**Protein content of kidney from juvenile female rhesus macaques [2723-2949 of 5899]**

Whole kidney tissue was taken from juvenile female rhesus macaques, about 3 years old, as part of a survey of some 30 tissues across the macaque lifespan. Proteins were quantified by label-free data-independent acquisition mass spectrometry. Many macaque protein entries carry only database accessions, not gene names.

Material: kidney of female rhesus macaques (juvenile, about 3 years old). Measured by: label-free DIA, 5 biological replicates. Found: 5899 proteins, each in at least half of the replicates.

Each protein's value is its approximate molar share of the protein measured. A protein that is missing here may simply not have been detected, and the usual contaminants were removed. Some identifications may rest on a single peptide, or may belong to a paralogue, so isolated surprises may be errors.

gene_or_accession,name,share (ppm)
MRPS18A,Large ribosomal subunit protein mL66,15
RNF126,E3 ubiquitin-protein ligase RNF126,15
FAM98A,Family with sequence similarity 98 member A,15
TNS2,Tensin-2,15
GSTM3,Glutathione S-transferase,15
PAPSS2,3'-phosphoadenosine 5'-phosphosulfate synthase 2,15
CORO7,Coronin,15
SLC25A42,Mitochondrial coenzyme A transporter SLC25A42,15
A0A1D5QRC5,,15
A0A0H4LVA9,Immunglobulin light chain variable region,15
F7HI13,,15
NUDT8,"Nucleoside diphosphate-linked moiety X motif 8, mitochondrial",15
F6YLF6,,15
FUNDC2,FUN14 domain-containing protein 2,15
ACBD5,Acyl-CoA-binding domain-containing protein 5,15
ITPA,Inosine triphosphate pyrophosphatase,15
H9FND0,,15
CYGB,Cytoglobin,15
EGK_13448,WD repeat domain phosphoinositide-interacting protein 2,15
EGK_21572,Di-N-acetylchitobiase,15
ROCK2,Rho-associated protein kinase,15
MVK,Mevalonate kinase,15
EGK_03827,Prolow-density lipoprotein receptor-related protein 1,15
F7CYX8,,15
USP9X,ubiquitinyl hydrolase 1,15
SLC44A1,Choline transporter-like protein,15
CTBP2,C-terminal-binding protein 2,15
F7FA51,,15
FOXRED1,FAD-dependent oxidoreductase domain-containing protein 1,15
A0A1D5QIE6,,15
NECAP2,NECAP endocytosis associated 2,14
DNAJC19,Mitochondrial import inner membrane translocase subunit TIM14,14
A0A1D5QFG0,,14
FBLN5,Fibulin-5,14
EGK_17385,"Complex I intermediate-associated protein 30, mitochondrial",14
A0A1D5RL07,,14
A0A1D5RAG9,,14
EGK_01527,Ubiquitin-fold modifier-conjugating enzyme 1,14
SNRNP40,U5 small nuclear ribonucleoprotein 40 kDa protein,14
A0A1D5QLS5,,14
GHITM,Growth hormone-inducible transmembrane protein,14
SURF1,SURF1-like protein,14
SETD3,protein-histidine N-methyltransferase,14
SH3GLB2,Endophilin-B2,14
LAMA4,Laminin subunit alpha-4,14
MRPL47,Large ribosomal subunit protein uL29m,14
ENPP6,Glycerophosphocholine cholinephosphodiesterase ENPP6,14
NPHP1,Nephrocystin-1,14
ECPAS,Proteasome adapter and scaffold protein ECM29,14
PLEKHA7,Pleckstrin homology domain-containing family A member 7,14
F6VAQ6,,14
A0A1D5QKU2,,14
ELP5,Elongator complex protein 5,14
FBXO7,F-box only protein 7,14
A0A1D5Q8K6,,14
HSPA2,Heat shock-related 70 kDa protein 2,14
A0A1D5QA16,,14
EPS15L1,Epidermal growth factor receptor substrate 15-like 1,14
MOV10,RNA helicase,14
GSTT1,glutathione transferase,14
CLN6,Calmodulin-like protein 4,14
MRPS33,Small ribosomal subunit protein mS33,14
F7HMG3,,14
BZW1,Basic leucine zipper and W2 domains 1,14
A0A1D5Q3M8,,14
A0A1D5Q9A1,,14
EGK_17485,Ubiquitin carboxyl-terminal hydrolase 8,14
NECTIN2,Nectin cell adhesion molecule 2,14
EGK_02840,Ig-like domain-containing protein,14
EP300,histone acetyltransferase,14
HYCC2,Hyccin PI4KA lipid kinase complex subunit 2,14
GRB2,Growth factor receptor-bound protein 2,14
EIF3H,Eukaryotic translation initiation factor 3 subunit H,14
CTNNBL1,Beta-catenin-like protein 1,14
ECSIT,"Evolutionarily conserved signaling intermediate in Toll pathway, mitochondrial",14
MRPS24,Upregulator of cell proliferation,14
RABGGTA,Geranylgeranyl transferase type-2 subunit alpha,14
ARMC8,Armadillo repeat-containing protein 8,14
F7EKA5,,14
PLP2,Proteolipid protein 2,14
EFEMP1,EGF-containing fibulin-like extracellular matrix protein 1,14
LOC706480,Nucleosome assembly protein 1-like 1,14
NFS1,cysteine desulfurase,14
COX11,"Cytochrome c oxidase assembly protein COX11, mitochondrial",14
MCAT,"Malonyl-CoA-acyl carrier protein transacylase, mitochondrial",14
A0A1D5Q7I2,,14
AGA,N(4)-(Beta-N-acetylglucosaminyl)-L-asparaginase,14
EGK_02605,Receptor-type tyrosine-protein phosphatase alpha,14
COMMD7,COMM domain containing 7,14
TPD52L1,TPD52 like 1,14
RPS6KA1,non-specific serine/threonine protein kinase,14
ARSD,Arylsulfatase D,14
P2RX1,P2X purinoceptor,14
A0A1D5QV47,,14
ABCE1,ATP-binding cassette sub-family E member 1,14
A0A1D5QGZ9,,14
PGM3,Phosphoacetylglucosamine mutase,14
GTF2A1,Ral transcription factor IIA subunit 1,14
A0A1D5Q131,,14
A0A1D5QE57,,14
F7CM14,,14
SPTB,Spectrin beta chain,14
RILPL1,RILP-like protein 1,14
A0A1D5R4X3,,14
AAK1,AP2 associated kinase 1,14
VARS2,"Valine--tRNA ligase, mitochondrial",14
HPCAL1,Hippocalcin-like protein 1,14
EGK_19037,RPE-spondin,14
LOC702046,Serpin B6,14
CACNA2D1,Voltage-dependent calcium channel subunit alpha-2/delta-1,14
SLMAP,Sarcolemmal membrane-associated protein,14
VPS26B,"VPS26, retromer complex component B",14
A0A1D5R7B1,,13
PGLYRP2,Peptidoglycan recognition protein 2,13
F7AL21,,13
NHLRC3,NHL repeat-containing protein 3,13
XPO7,Exportin-7,13
TTC39B,Tetratricopeptide repeat protein 39B,13
TBCD,Tubulin-specific chaperone D,13
A0A1D5R054,,13
RANBP3,Ran-binding protein 3,13
A0A1D5Q3F5,,13
PSMB7,Proteasome subunit beta,13
BCL2L13,BCL2 like 13,13
DPY30,Protein dpy-30 homolog,13
ANXA3,Annexin,13
PCNP,PEST proteolytic signal-containing nuclear protein,13
A0A1D5QD61,,13
G7N9Z4,,13
F7DC96,,13
G7NA88,,13
NES,Nestin,13
CDC42BPB,Serine/threonine-protein kinase MRCK beta,13
EGK_02462,Endoplasmic reticulum-Golgi intermediate compartment protein,13
BSND,Barttin CLCNK type accessory subunit beta,13
CA5B,Carbonic anhydrase,13
PGPEP1,Pyroglutamyl-peptidase I,13
EGK_12249,NCBP2 antisense 2 (head to head),13
SEC23B,Protein transport protein SEC23,13
IK,IK cytokine,13
CFAP20,Cilia and flagella associated protein 20,13
A0A1D5RB13,,13
FTO,Alpha-ketoglutarate-dependent dioxygenase FTO,13
NUP43,Nucleoporin 43,13
MGAT2,"Alpha-1,6-mannosyl-glycoprotein 2-beta-N-acetylglucosaminyltransferase",13
EMC3,ER membrane protein complex subunit 3,13
EGK_15679,"Proton-coupled zinc antiporter SLC30A9, mitochondrial",13
RAVER1,Ribonucleoprotein PTB-binding 1,13
F6PV37,,13
A0A1D5REF1,,13
MAP1S,Microtubule-associated protein 1S,13
MAN2B1,Alpha-mannosidase,13
A0A1D5QKZ2,,13
MRPL4,Large ribosomal subunit protein uL4m,13
ABCF1,ATP binding cassette subfamily F member 1,13
F6VB85,,13
CYRIB,CYFIP related Rac1 interactor B,13
MAP7,Microtubule associated protein 7,13
SLC6A6,Transporter,13
TMEM70,Transmembrane protein 70,13
MRPS22,Mitochondrial ribosomal protein S22,13
AARS2,Alanine--tRNA ligase,13
MFAP1,Microfibril associated protein 1,13
A0A1D5R3S4,,13
TMED1,Transmembrane p24 trafficking protein 1,13
A0A1D5R4U3,,13
TPP2,Tripeptidyl-peptidase 2,13
ATP8B3,Phospholipid-transporting ATPase,13
A0A1D5RG16,,13
A0A1D5QCP1,,13
UCHL5,ubiquitinyl hydrolase 1,13
SUPT16H,FACT complex subunit,13
S100A8,Protein S100,13
HSBP1,Heat shock factor-binding protein 1,13
A0A1D5Q0P9,,13
GMPPA,Mannose-1-phosphate guanylyltransferase regulatory subunit alpha,13
H9H423,,13
A0A1D5R8P4,,13
GART,Trifunctional purine biosynthetic protein adenosine-3,13
NEBL,LIM and SH3 domain protein 1,13
PPM1F,Protein phosphatase 1F,13
DAP,Death-associated protein 1,13
GMPPB,Mannose-1-phosphate guanylyltransferase catalytic subunit beta,13
EGK_14674,Small ribosomal subunit protein mS40,13
INF2,Inverted formin-2,13
GON7,GON7 subunit of KEOPS complex,13
EGK_03083,Ran GTPase-activating protein 1,13
CEACAM1,Carcinoembryonic antigen-related cell adhesion molecule 1 isoform 4S,13
A0A1D5QWA3,,13
MINDY1,Ubiquitin carboxyl-terminal hydrolase,13
SLK,non-specific serine/threonine protein kinase,13
NIBAN1,Niban apoptosis regulator 1,13
DPP7,Dipeptidyl peptidase 2,13
F7H3K9,,13
A0A1D5QMC0,,13
MYO1B,Unconventional myosin-Ib,13
ARMCX1,Armadillo repeat containing X-linked 1,13
A0A1D5QGA5,,13
EGK_21395,Ig-like domain-containing protein,13
A0A1D5QI80,,13
TUSC2,"Tumor suppressor 2, mitochondrial calcium regulator",13
DHCR7,7-dehydrocholesterol reductase,13
LRRFIP1,Leucine-rich repeat flightless-interacting protein 1 isoform 5,13
NOP58,Nucleolar protein 58,13
RSL1D1,Ribosomal L1 domain-containing protein 1,13
MRPL10,Large ribosomal subunit protein uL10m,13
SSH3,protein-serine/threonine phosphatase,13
SCAMP3,Secretory carrier-associated membrane protein,13
EGK_03985,Transmembrane protein 43,13
NEK9,Serine/threonine-protein kinase Nek9,13
A0A1D5QRM5,,13
STAM,Signal transducing adapter molecule 1,13
MTR,Methionine synthase,13
TOMM22,Mitochondrial import receptor subunit TOM22 homolog,13
SNAPIN,SNARE-associated protein Snapin,13
ARMCX3,Armadillo repeat-containing X-linked protein 3,13
YKT6,Synaptobrevin homolog YKT6,13
ARL15,ADP-ribosylation factor-like protein 15,13
SLC25A36,Solute carrier family 25 member 36,13
CERK,Ceramide kinase,13
ZC3H7B,Zinc finger CCCH-type containing 7B,13
HCFC1,Host cell factor 1,13
CFH-L,Complement factor H-like protein,13
TNXB,Tenascin XB,13
EGK_05604,Large ribosomal subunit protein uL30m,13
ALOX12,"Arachidonate 12-lipoxygenase, 12S type",13
F6T624,,13